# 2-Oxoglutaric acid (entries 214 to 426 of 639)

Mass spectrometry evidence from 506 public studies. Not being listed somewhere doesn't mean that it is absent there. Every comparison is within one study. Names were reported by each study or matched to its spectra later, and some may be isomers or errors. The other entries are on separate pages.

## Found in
* CAL-51 cells (Homo sapiens) — 1 study
* A375-VR cells (Homo sapiens) — 1 study
* red blood cells (Homo sapiens with Babesia divergens) — 1 study
* MCF10A cells (Homo sapiens) — 1 study
* natural killer cells (Homo sapiens) — 1 study
* IMR-90 cells (Homo sapiens) — 1 study
* clear cell renal cell carcinoma (Homo sapiens) — 1 study
* kidney (Homo sapiens) — 1 study
* right atrium (Homo sapiens) — 1 study
* right ventricle (Homo sapiens) — 1 study
* neural progenitor cells (Homo sapiens) — 1 study
* iPSC-derived forebrain neurons (Homo sapiens) — 1 study
* iPSC-derived forebrain excitatory neurons (Homo sapiens) — 1 study
* 143B cells (Homo sapiens) — 1 study
* 143B cells (Homo sapiens with Saccharomyces cerevisiae) — 1 study
* NALM-6 cells (Homo sapiens) — 1 study
* MDS-L cells (Homo sapiens) — 1 study
* glioma stem cells (Homo sapiens) — 1 study
* shoot (Hordeum vulgare) — 1 study
* edible part (Lactuca sativa) — 1 study
* seed (Lens culinaris) — 1 study
* liver (Macaca fascicularis) — 1 study
* blood serum (Macaca fascicularis) — 1 study
* hepatic portal vein serum (Macaca fascicularis) — 1 study
* pupa (Megachile rotundata) — 1 study
* juvenile (Metacarcinus magister) — 1 study
* blood plasma (Mirounga angustirostris) — 1 study
* cultured cells (Mortierella alpina) — 1 study
* epididymal white adipose tissue (Mus musculus) — 1 study
* bone marrow (Mus musculus) — 1 study
* lung fibroblasts (Mus musculus) — 1 study
* feces (Mus musculus with Bacteroides acidifaciens) — 1 study
* feces (Mus musculus with Clostridia) — 1 study
* feces (Mus musculus with Escherichia coli) — 1 study
* spinal cord (Mus musculus) — 1 study
* cecal contents (Mus musculus with Clostridioides difficile) — 1 study
* cortical astrocytes (Mus musculus) — 1 study
* blood serum (Mus musculus with Pseudomonas aeruginosa) — 1 study
* tumor interstitial fluid (Mus musculus) — 1 study
* C2C12 myoblasts (Mus musculus) — 1 study
* kidney cortex (Mus musculus) — 1 study
* soft tissue sarcoma (Mus musculus) — 1 study
* cecal contents (Mus musculus with Bacteroides thetaiotaomicron) — 1 study
* feces (Mus musculus with Bacteroides thetaiotaomicron) — 1 study
* feces (Mus musculus with Anaerostipes sp.) — 1 study
* feces (Mus musculus with Citrobacter portucalensis) — 1 study
* blood serum (Mus musculus with Citrobacter portucalensis) — 1 study
* urine (Mus musculus with Anaerostipes sp.) — 1 study
* urine (Mus musculus with Citrobacter portucalensis) — 1 study
* blood plasma (Mus musculus with Plasmodium chabaudi) — 1 study
* podocytes (Mus musculus) — 1 study
* heart ventricle (Mus musculus) — 1 study
* CD4+ T cells (Mus musculus) — 1 study
* peritoneal macrophages (Mus musculus with Homo sapiens) — 1 study
* stress erythroid progenitors (Mus musculus) — 1 study
* red blood cells (Mus musculus) — 1 study
* duodenum (Mus musculus) — 1 study
* skeletal muscle (tibialis anterior) (Mus musculus) — 1 study
* skeletal muscle (upper arm) (Mus musculus) — 1 study
* 4T1 cells (Mus musculus) — 1 study
* cecum (Mus musculus with Escherichia coli) — 1 study
* hematopoietic stem and progenitor cells (Mus musculus) — 1 study
* activated B cells (Mus musculus) — 1 study
* tumor-infiltrating neutrophils (Mus musculus) — 1 study
* intestinal epithelial cells (Mus musculus) — 1 study
* Fh1fl/fl cells (Mus musculus) — 1 study
* Fh1-/- cells (Mus musculus) — 1 study
* kidney epithelial cells (Mus musculus) — 1 study
* cerebral cortex (Mus musculus) — 1 study
* mesenchymal stem cells (Mus musculus) — 1 study
* hypothalamus neurons (Mus musculus) — 1 study
* macrophages (Mus musculus) — 1 study
* tumor-associated myeloid cells (Mus musculus) — 1 study
* eye organoids (Mus musculus) — 1 study
* dorsal vagal complex (Mus musculus) — 1 study
* peripheral blood mononuclear cells (Mus musculus) — 1 study
* spleen macrophages (Mus musculus) — 1 study
* liver macrophages (Mus musculus) — 1 study
* dorsal root ganglion (Mus musculus) — 1 study
* cultured kidney cells (Mus musculus) — 1 study
* fetal brain (Mus musculus) — 1 study
* fetal heart (Mus musculus) — 1 study
* fetal liver (Mus musculus) — 1 study
* placenta (Mus musculus) — 1 study
* colon contents (Mus musculus) — 1 study
* HY19636 cells (Mus musculus) — 1 study
* MEL cells (Mus musculus) — 1 study
* small intestine (Mus musculus) — 1 study
* colon mucosa (Mus musculus) — 1 study
* extraocular muscle (Mus musculus) — 1 study
* CAR-T cells (Mus musculus) — 1 study
* CD8 CAR-T cells (Mus musculus) — 1 study
* bladder (Mus musculus) — 1 study
* tongue (Mus musculus) — 1 study
* microglia (Mus musculus) — 1 study
* amygdala (Mus musculus) — 1 study
* feces (Mus musculus with Limosilactobacillus reuteri) — 1 study
* bronchoalveolar lavage fluid (Mus musculus) — 1 study
* bone marrow-derived macrophages (Mus musculus with Escherichia coli) — 1 study
* Pfa1 cells (Mus musculus) — 1 study
* extensor digitorum longus muscle (Mus musculus) — 1 study
* soleus muscle (Mus musculus) — 1 study
* lung tumor-derived cell lines (Mus musculus) — 1 study
* MPNST cell lines (Mus musculus) — 1 study
* HY15549 cells (Mus musculus) — 1 study
* natural killer cells (Mus musculus) — 1 study
* astrocytes (Mus musculus) — 1 study
* bone marrow-derived macrophages (Mus musculus with Mycobacterium tuberculosis) — 1 study
* portal vein plasma (Mus musculus) — 1 study
* small cell lung cancer cells (Mus musculus) — 1 study
* T cells (Mus musculus) — 1 study
* leaf (Nicotiana tabacum) — 1 study
* leaf (Nicotiana tabacum with Cucumber mosaic virus) — 1 study
* edible part (Ocimum basilicum) — 1 study
* leaf (Ocimum basilicum) — 1 study
* leaf (Oryza sativa) — 1 study
* grain (Oryza sativa) — 1 study
* whole plant (Oryza sativa) — 1 study
* endothelial cells (Ovis aries) — 1 study
* leaf (Panicum maximum) — 1 study
* cultured cells (Plasmodium falciparum) — 1 study
* infected red blood cells (Plasmodium falciparum) — 1 study
* leaf (Populus tremula x Populus tremuloides) — 1 study
* cultured cells (Prochlorococcus marinus) — 1 study
* cultured cells (Prochlorococcus marinus with Prochlorococcus phage P-SSP7) — 1 study
* fruit (Prunus armeniaca) — 1 study
* edible part (Prunus persica) — 1 study
* hypothalamus (Rattus norvegicus) — 1 study
* duodenum (Rattus norvegicus) — 1 study
* ileum (Rattus norvegicus) — 1 study
* placenta (Rattus norvegicus) — 1 study
* brain (Rattus norvegicus) — 1 study
* blood serum (Rattus norvegicus) — 1 study
* H9c2 cells (Rattus norvegicus) — 1 study
* esophageal epithelium (Rattus norvegicus) — 1 study
* gastrocnemius muscle (Rattus norvegicus) — 1 study
* kidney (Rattus norvegicus) — 1 study
* brown adipose tissue (Rattus norvegicus) — 1 study
* white adipose tissue (Rattus norvegicus) — 1 study
* cerebrospinal fluid (Rattus norvegicus) — 1 study
* cerebral cortex (Rattus norvegicus) — 1 study
* right atrium (Rattus norvegicus) — 1 study
* bone mesenchymal stem cells (Rattus norvegicus) — 1 study
* adult female worms (Schistosoma mansoni) — 1 study
* ovary (Solanum lycopersicum) — 1 study
* edible part (Solanum lycopersicum) — 1 study
* fruit (Solanum lycopersicum) — 1 study
* cultured cells (Streptococcus oralis) — 1 study
* feces (Sus scrofa) — 1 study
* feces (Sus scrofa with Escherichia coli) — 1 study
* blood plasma (Sus scrofa) — 1 study
* blood plasma (Tamiasciurus hudsonicus) — 1 study
* cultured cells (Toxoplasma gondii) — 1 study
* tachyzoites (Toxoplasma gondii) — 1 study
* flag leaf (Triticum aestivum) — 1 study
* cultured cells (Trypanosoma brucei brucei) — 1 study
* cultured cells (Vibrio cholerae) — 1 study
* seed (Vigna unguiculata) — 1 study
* wine (Vitis vinifera) — 1 study
* tadpole (Xenopus tropicalis) — 1 study
* whole tadpole (Xenopus tropicalis) — 1 study
* endosperm (Zea mays) — 1 study
* kernel (Zea mays) — 1 study
* shoot (Zea mays) — 1 study
* leaf (Zea mays) — 1 study
* dental plaque (microbial community with Homo sapiens) — 1 study
* feces (microbial community with Mus musculus) — 1 study
* open ocean seawater (microbial community) — 1 study
* coastal seawater (microbial community) — 1 study
* seawater (microbial community) — 1 study
* lake water column (microbial community) — 1 study
* oceanic water column (microbial community) — 1 study

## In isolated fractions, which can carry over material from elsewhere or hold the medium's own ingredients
* culture medium (Homo sapiens) — 3 studies
* HL-1 cells, culture medium (Mus musculus) — 2 studies
* cultured cells, culture medium (Acinetobacter johnsonii) — 1 study
* cultured cells, culture medium (Acinetobacter radioresistens) — 1 study
* egg, polar extract (Apis mellifera) — 1 study
* leaf, apoplastic fluid (Arabidopsis thaliana) — 1 study
* cultured cells, culture medium (Escherichia coli) — 1 study
* LNCaP cells, culture medium (Homo sapiens) — 1 study
* breast milk, fat fraction (Homo sapiens) — 1 study
* breast milk, skim fraction (Homo sapiens) — 1 study
* DIPG cells, culture medium (Homo sapiens) — 1 study
* cardiac fibroblasts, culture medium (Homo sapiens) — 1 study
* induced neural stem cells, culture medium (Homo sapiens) — 1 study
* BT-474 cells, culture medium (Homo sapiens) — 1 study
* CAR-T cells, culture medium (Homo sapiens) — 1 study
* erythrocyte culture medium, culture medium (Homo sapiens) — 1 study
* erythrocyte culture medium, culture medium (Homo sapiens with Babesia divergens) — 1 study
* lymphoblastoid cell lines, culture medium (Homo sapiens) — 1 study
* skeletal muscle, extramitochondrial buffer (Mus musculus) — 1 study
* skeletal muscle, mitochondrial matrix (Mus musculus) — 1 study
* C2C12 myotubes, culture medium (Mus musculus) — 1 study
* cortical astrocytes, culture medium (Mus musculus) — 1 study
* heart interstitial fluid, interstitial fluid (Mus musculus) — 1 study
* kidney interstitial fluid, interstitial fluid (Mus musculus) — 1 study
* liver interstitial fluid, interstitial fluid (Mus musculus) — 1 study
* lung interstitial fluid, interstitial fluid (Mus musculus) — 1 study
* mesenchymal stem cells, cytosol (Mus musculus) — 1 study
* mesenchymal stem cells, mitochondria (Mus musculus) — 1 study
* culture medium (Mus musculus) — 1 study
* cultured cells, culture medium (Streptococcus mutans) — 1 study
* surface seawater, particulate matter (microbial community) — 1 study
* reactor water, culture medium (microbial community) — 1 study

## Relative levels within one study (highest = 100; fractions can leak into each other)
* Canis lupus familiaris: ileum 100, rectum 32, colon 28, duodenum 10
* Homo sapiens: 786-O cells 100, 786-M1A cells 92, 786-M2A cells 84, HK-2 cells 47

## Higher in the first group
* human 143B osteosarcoma cells | antimycin and myxothiazol (24 h) vs ethanol vehicle, in wild-type cells | 2-fold (n=3)
* mouse 3T3-L1 cells | MDI differentiation day 4 vs undifferentiated | 2.5-fold (n=3)
* mouse 3T3-L1 cells | MDI differentiation day 8 vs undifferentiated | 2.5-fold (n=3)
* mouse 3T3-L1 cells | day 7 of differentiation vs day 0, control siRNA | 1.5-fold (n=3)
* mouse 3T3-L1 cells | dimethyl-α-KG vs none, Idh3b siRNA, day 7 of differentiation | 3.4-fold (n=3)
* human 786-M1A clear cell renal carcinoma metastatic cells cultured in Plasmax with 2.5% FBS vs human HK2 renal proximal tubule epithelial cells cultured in Plasmax with 2.5% FBS | 786-M1A ccRCC cells vs HK2 renal epithelial cells | 2.8-fold (n=12)
* human 786-M2A clear cell renal carcinoma metastatic cells cultured in Plasmax with 2.5% FBS vs human HK2 renal proximal tubule epithelial cells cultured in Plasmax with 2.5% FBS | 786-M2A ccRCC cells vs HK2 renal epithelial cells | 2.4-fold (n=12)